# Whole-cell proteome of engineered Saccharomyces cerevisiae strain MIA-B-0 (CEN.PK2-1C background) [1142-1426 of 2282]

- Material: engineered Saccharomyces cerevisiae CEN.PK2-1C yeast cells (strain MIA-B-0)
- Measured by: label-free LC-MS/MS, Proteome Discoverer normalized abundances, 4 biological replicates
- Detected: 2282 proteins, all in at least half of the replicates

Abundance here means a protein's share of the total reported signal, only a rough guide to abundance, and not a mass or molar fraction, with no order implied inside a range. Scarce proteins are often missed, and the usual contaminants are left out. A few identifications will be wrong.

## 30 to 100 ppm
- ADE8 (Phosphoribosylglycinamide formyltransferase)
- ADH2 (Alcohol dehydrogenase 2)
- AFG2 (ATPase family gene 2 protein)
- AIM19 (Altered inheritance of mitochondria protein 19, mitochondrial)
- AKR1 (Palmitoyltransferase AKR1)
- APT1 (Adenine phosphoribosyltransferase 1)
- ARC18 (Actin-related protein 2/3 complex subunit 3)
- ARC40 (Actin-related protein 2/3 complex subunit 1)
- ARE2 (Sterol O-acyltransferase 2)
- ARF2 (ADP-ribosylation factor 2)
- ARP9 (Actin-like protein ARP9)
- ASF1 (Histone chaperone ASF1)
- ASP1 (L-asparaginase 1)
- ATG7 (Ubiquitin-like modifier-activating enzyme ATG7)
- ATP11 (Protein ATP11, mitochondrial)
- AYR1 (NADPH-dependent 1-acyldihydroxyacetone phosphate reductase)
- BDF1 (Bromodomain-containing factor 1)
- BRX1 (Ribosome biogenesis protein BRX1)
- BUG1 (Binder of USO1 and GRH1 protein 1)
- BUR6 (Negative cofactor 2 complex subunit alpha)
- CAB1 (Pantothenate kinase CAB1)
- CAB2 (Phosphopantothenate--cysteine ligase CAB2)
- CCS1 (Superoxide dismutase 1 copper chaperone)
- CDC42 (Cell division control protein 42)
- CDC55 (Protein phosphatase PP2A regulatory subunit B)
- CDC73 (Cell division control protein 73)
- CET1 (mRNA-capping enzyme subunit beta)
- CGI121 (EKC/KEOPS complex subunit CGI121)
- CHZ1 (Histone H2A.Z-specific chaperone CHZ1)
- CIT3 (Citrate synthase 3, mitochondrial)
- CMK1 (Calcium/calmodulin-dependent protein kinase I)
- CNS1 (Hsp70/Hsp90 co-chaperone CNS1)
- COA3 (Cytochrome c oxidase assembly factor 3, mitochondrial)
- COX20 (Cytochrome c oxidase assembly protein COX20, mitochondrial)
- CSL4 (Exosome complex component CSL4)
- CSR1 (Phosphatidylinositol transfer protein CSR1)
- CTP1 (Tricarboxylate transport protein)
- CTS1 (Endochitinase)
- CYM1 (Presequence protease, mitochondrial)
- DBP3 (ATP-dependent RNA helicase DBP3)
- DDP1 (Diphosphoinositol polyphosphate phosphohydrolase DDP1)
- DST1 (Transcription elongation factor S-II)
- DYN2 (Dynein light chain 1, cytoplasmic)
- EAP1 (Protein EAP1)
- ECM4 (Glutathione S-transferase omega-like 2)
- EDC3 (Enhancer of mRNA-decapping protein 3)
- ENT2 (Epsin-2)
- ERG12 (Mevalonate kinase)
- ERG8 (Phosphomevalonate kinase)
- ERO1 (Endoplasmic oxidoreductin-1)
- EUG1 (Protein disulfide-isomerase EUG1)
- FAR8 (Factor arrest protein 8)
- FET5 (Iron transport multicopper oxidase FET5)
- FKS3 (1,3-beta-glucan synthase component FKS3)
- FMO1 (Thiol-specific monooxygenase)
- FMP10 (Uncharacterized mitochondrial membrane protein FMP10)
- FMP40 (Protein adenylyltransferase SelO, mitochondrial)
- FMP45 (SUR7 family protein FMP45)
- GCD6 (Translation initiation factor eIF2B subunit epsilon)
- GLC7 (Serine/threonine-protein phosphatase PP1-2)
- GLO2 (Hydroxyacylglutathione hydrolase, cytoplasmic isozyme)
- GPM2 (Phosphoglycerate mutase 2)
- GPT2 (Glycerol-3-phosphate O-acyltransferase 2)
- GRE1 (Protein GRE1)
- GSH1 (Glutamate--cysteine ligase)
- GSH2 (Glutathione synthetase GSH2)
- GSP1 (GTP-binding nuclear protein GSP1/CNR1)
- GTS1 (Protein GTS1)
- HAS1 (ATP-dependent RNA helicase HAS1)
- HDA2 (HDA1 complex subunit 2)
- HER1 (HMG2-induced ER-remodeling protein 1)
- HMG1 (3-hydroxy-3-methylglutaryl-coenzyme A reductase 1)
- HRB1 (Serine/arginine (SR)-type shuttling mRNA binding protein HRB1)
- IGO1 (mRNA stability protein IGO1)
- IRC15 (Increased recombination centers protein 15)
- IVY1 (Protein IVY1)
- IXR1 (Intrastrand cross-link recognition protein)
- KIN1 (Serine/threonine protein kinase KIN1)
- KRE33 (RNA cytidine acetyltransferase)
- KRI1 (Protein KRI1)
- LEO1 (RNA polymerase-associated protein LEO1)
- LOC1 (60S ribosomal subunit assembly/export protein LOC1)
- LSB1 (LAS seventeen-binding protein 1)
- LSB5 (LAS seventeen-binding protein 5)
- MDM35 (Mitochondrial distribution and morphology protein 35)
- MED4 (Mediator of RNA polymerase II transcription subunit 4)
- MEX67 (mRNA export factor MEX67)
- MIC26 (MICOS subunit MIC26)
- MOT2 (General negative regulator of transcription subunit 4)
- MPD2 (Protein disulfide isomerase MPD2)
- MRI1 (Methylthioribose-1-phosphate isomerase)
- MRN1 (RNA-binding protein MRN1)
- MRP1 (Small ribosomal subunit protein mS43)
- MRP51 (Small ribosomal subunit protein bS1m)
- MRPL13 (Large ribosomal subunit protein mL50)
- MRPL19 (Large ribosomal subunit protein uL11m)
- MRPL3 (Large ribosomal subunit protein mL44)
- MRPL33 (Large ribosomal subunit protein uL30m)
- MRPL4 (Large ribosomal subunit protein uL29m)
- MRPL8 (Large ribosomal subunit protein bL17m)
- MRPS28 (Small ribosomal subunit protein uS15m)
- MRPS35 (Small ribosomal subunit protein mS45)
- MSS116 (ATP-dependent RNA helicase MSS116, mitochondrial)
- MYO2 (Myosin-2)
- NAS2 (Probable 26S proteasome regulatory subunit p27)
- NAT1 (N-terminal acetyltransferase A complex subunit NAT1)
- NCB2 (Negative cofactor 2 complex subunit beta)
- NGR1 (Negative growth regulatory protein NGR1)
- NIP7 (60S ribosome subunit biogenesis protein NIP7)
- NNR1 (NAD(P)H-hydrate epimerase)
- NOC2 (Nucleolar complex protein 2)
- NOP6 (Nucleolar protein 6)
- NOP8 (60S ribosome subunit biogenesis protein NOP8)
- NPA3 (GPN-loop GTPase 1)
- NUC1 (Mitochondrial nuclease)
- NUP116 (Nucleoporin NUP116/NSP116)
- OAC1 (Mitochondrial oxaloacetate transport protein)
- ODC2 (Mitochondrial 2-oxodicarboxylate carrier 2)
- OPI10 (Protein OPI10)
- OSH2 (Oxysterol-binding protein homolog 2)
- OSH6 (Oxysterol-binding protein homolog 6)
- OXP1 (5-oxoprolinase)
- PAN5 (2-dehydropantoate 2-reductase)
- PET123 (Small ribosomal subunit protein mS26)
- PFD1 (Prefoldin subunit 1)
- PGM1 (Phosphoglucomutase 1)
- PHO8 (Repressible alkaline phosphatase)
- PLP2 (Phosducin-like protein 2)
- PMA2 (Plasma membrane ATPase 2)
- PMC1 (Calcium-transporting ATPase 2)
- PNO1 (Pre-rRNA-processing protein PNO1)
- PNP1 (Purine nucleoside phosphorylase)
- POS5 (NADH kinase POS5, mitochondrial)
- POT1 (3-ketoacyl-CoA thiolase, peroxisomal)
- PPX1 (Polyphosphatase)
- PRD1 (Saccharolysin)
- PRM15 (Phosphoribomutase)
- PRO1 (Glutamate 5-kinase)
- PRS1 (Ribose-phosphate pyrophosphokinase 1)
- PSE1 (Importin subunit beta-3)
- PSP2 (Protein PSP2)
- PTC3 (Protein phosphatase 2C homolog 3)
- PTC7 (Protein phosphatase 2C homolog 7, mitochondrial)
- PUS1 (tRNA pseudouridine synthase 1)
- PYK2 (Pyruvate kinase 2)
- QNS1 (Glutamine-dependent NAD(+) synthetase)
- RBG2 (Ribosome-interacting GTPase 2)
- RDI1 (Rho GDP-dissociation inhibitor)
- REG1 (Resistance to glucose repression protein 1)
- REH1 (Cytoplasmic 60S subunit biogenesis factor REH1)
- RFA2 (Replication factor A protein 2)
- RFA3 (Replication factor A protein 3)
- RFC2 (Replication factor C subunit 2)
- RFC3 (Replication factor C subunit 3)
- RNR1 (Ribonucleoside-diphosphate reductase large chain 1)
- RPA34 (DNA-directed RNA polymerase I subunit RPA34)
- RPB10 (DNA-directed RNA polymerases I, II, and III subunit RPABC5)
- RPE1 (Ribulose-phosphate 3-epimerase)
- RPL14A (Large ribosomal subunit protein eL14A)
- RPL24A (Large ribosomal subunit protein eL24A)
- RPL24B (Large ribosomal subunit protein eL24B)
- RPL37B (Large ribosomal subunit protein eL37B)
- RPL9B (Large ribosomal subunit protein uL6B)
- RPS26B (Small ribosomal subunit protein eS26B)
- RSM19 (Small ribosomal subunit protein uS19m)
- RSM27 (Small ribosomal subunit protein mS33)
- RSM7 (Small ribosomal subunit protein uS7m)
- RTF1 (RNA polymerase-associated protein RTF1)
- RTT102 (Regulator of Ty1 transposition protein 102)
- SAM4 (Homocysteine S-methyltransferase 2)
- SDH6 (Succinate dehydrogenase assembly factor 1, mitochondrial)
- SEC63 (Protein translocation protein SEC63)
- SEM1 (26S proteasome complex subunit SEM1)
- SGN1 (RNA-binding protein SGN1)
- SIL1 (Nucleotide exchange factor SIL1)
- SIN3 (Transcriptional regulatory protein SIN3)
- SIT4 (Serine/threonine-protein phosphatase PP1-1)
- SLC1 (1-acyl-sn-glycerol-3-phosphate acyltransferase)
- SLM1 (Phosphatidylinositol 4,5-bisphosphate-binding protein SLM1)
- SMD2 (Small nuclear ribonucleoprotein Sm D2)
- SMD3 (Small nuclear ribonucleoprotein Sm D3)
- SOL1 (6-phosphogluconolactonase-like protein 1)
- SOL2 (6-phosphogluconolactonase-like protein 2)
- SRO9 (RNA-binding protein SRO9)
- SRP101 (Signal recognition particle receptor subunit alpha homolog)
- SRP21 (Signal recognition particle subunit SRP21)
- SRP68 (Signal recognition particle subunit SRP68)
- SRP72 (Signal recognition particle subunit SRP72)
- SSO1 (Protein SSO1)
- STE23 (A-factor-processing enzyme)
- STE24 (CAAX prenyl protease 1)
- STO1 (Nuclear cap-binding protein complex subunit 1)
- STV1 (V-type proton ATPase subunit a, Golgi isoform)
- SWH1 (Oxysterol-binding protein homolog 1)
- TAF12 (SAGA complex/transcription factor TFIID complex subunit TAF12)
- TAF6 (SAGA complex/transcription factor TFIID complex subunit TAF6)
- TCB1 (Tricalbin-1)
- TCD2 (tRNA threonylcarbamoyladenosine dehydratase 2)
- TMA20 (Translation machinery-associated protein 20)
- TOM20 (Mitochondrial import receptor subunit TOM20)
- TOM71 (Protein TOM71)
- TRP4 (Anthranilate phosphoribosyltransferase)
- TUB3 (Tubulin alpha-3 chain)
- UBA2 (Ubiquitin-activating enzyme E1-like)
- UBC13 (Ubiquitin-conjugating enzyme E2 13)
- UBP15 (Ubiquitin carboxyl-terminal hydrolase 15)
- UBP3 (Ubiquitin carboxyl-terminal hydrolase 3)
- UBX4 (UBX domain-containing protein 4)
- UFD2 (E4 ubiquitin-protein ligase UFD2)
- VHS2 (Protein VHS2)
- VID27 (Vacuolar import and degradation protein 27)
- VRP1 (Verprolin)
- VTA1 (Vacuolar protein sorting-associated protein VTA1)
- VTC4 (Vacuolar transporter chaperone complex subunit 4)
- WHI2 (Growth regulation protein)
- XKS1 (Xylulose kinase)
- XPT1 (Xanthine phosphoribosyltransferase 1)
- YBR053C (Uncharacterized protein YBR053C)
- YCF1 (Metal resistance protein YCF1)
- YCK1 (Casein kinase I homolog 1)
- YCK2 (Casein kinase I homolog 2)
- YCR051W (Ankyrin repeat-containing protein YCR051W)
- YCR090C (UPF0587 protein YCR090C)
- YDR115W (Large ribosomal subunit protein bL34m)
- YER010C (4-hydroxy-4-methyl-2-oxoglutarate aldolase)
- YER134C (Putative magnesium-dependent phosphatase YER134C)
- YET1 (Endoplasmic reticulum transmembrane protein 1)
- YGL082W (Uncharacterized protein YGL082W)
- YGR017W (Uncharacterized protein YGR017W)
- YGR127W (Uncharacterized protein YGR127W)
- YGR201C (Putative elongation factor 1 gamma homolog)
- YJU3 (Monoglyceride lipase)
- YKL033W-A (Probable pseudouridine-5'-phosphatase YKL033W-A)
- YLR225C (Uncharacterized SVF1-like protein YLR225C)
- YME1 (Mitochondrial inner membrane i-AAA protease supercomplex subunit YME1)
- YNL194C (Uncharacterized plasma membrane protein YNL194C)
- YNL195C (Uncharacterized protein YNL195C)
- YOL098C (Uncharacterized protein YOL098C)
- YTM1 (Ribosome biogenesis protein YTM1)

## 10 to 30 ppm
- ADI1 (Acireductone dioxygenase)
- AIM46 (Altered inheritance of mitochondria protein 46, mitochondrial)
- AIM7 (Protein AIM7)
- APD1 (Actin patches distal protein 1)
- BEM2 (GTPase-activating protein BEM2/IPL2)
- CKA2 (Casein kinase II subunit alpha')
- DML1 (Protein DML1)
- DPH1 (2-(3-amino-3-carboxypropyl)histidine synthase subunit 1)
- DSE4 (Glucan endo-1,3-beta-D-glucosidase 1)
- EFM5 (Protein-lysine N-methyltransferase EFM5)
- END3 (Actin cytoskeleton-regulatory complex protein END3)
- ERV1 (Mitochondrial FAD-linked sulfhydryl oxidase ERV1)
- FAA3 (Long-chain-fatty-acid--CoA ligase 3)
- HAT2 (Histone acetyltransferase type B subunit 2)
- HGH1 (Protein HGH1)
- ISN1 (IMP-specific 5'-nucleotidase 1)
- MCM4 (DNA replication licensing factor MCM4)
- MRP7 (Large ribosomal subunit protein bL27m)
- MRPL20 (Large ribosomal subunit protein mL58)
- MRPS5 (Small ribosomal subunit protein uS5m)
- NIC96 (Nucleoporin NIC96)
- NOT5 (General negative regulator of transcription subunit 5)
- NUP49 (Nucleoporin NUP49/NSP49)
- PAF1 (RNA polymerase II-associated protein 1)
- PAM16 (Mitochondrial import inner membrane translocase subunit TIM16)
- PRP43 (Pre-mRNA-splicing factor ATP-dependent RNA helicase PRP43)
- PUF6 (Pumilio homology domain family member 6)
- RLP7 (Ribosome biogenesis protein RLP7)
- RPA12 (DNA-directed RNA polymerase I subunit RPA12)
- RPB11 (DNA-directed RNA polymerase II subunit RPB11)
- SBH1 (Protein transport protein SBH1)
- SEC7 (ADP-ribosylation factor guanine nucleotide-exchange factor SEC7)
- SFT1 (Protein transport protein SFT1)
- SMI1 (Cell wall assembly regulator SMI1)
- SNX4 (Sorting nexin-4)
- TAP42 (Type 2A phosphatase-associated protein 42)
- UBC4 (Ubiquitin-conjugating enzyme E2 4)
- UBP1 (Ubiquitin carboxyl-terminal hydrolase 1)
- VHS3 (Phosphopantothenoylcysteine decarboxylase subunit VHS3)
- VMA6 (V-type proton ATPase subunit d)
- VPS29 (Vacuolar protein sorting-associated protein 29)
- VPS4 (Vacuolar protein sorting-associated protein 4)
- WWM1 (WW domain-containing protein WWM1)
- YKR070W (Mitochondrial hydrolase YKR070W)
- YOL057W (Probable dipeptidyl peptidase 3)
- YOR289W (Uncharacterized protein YOR289W)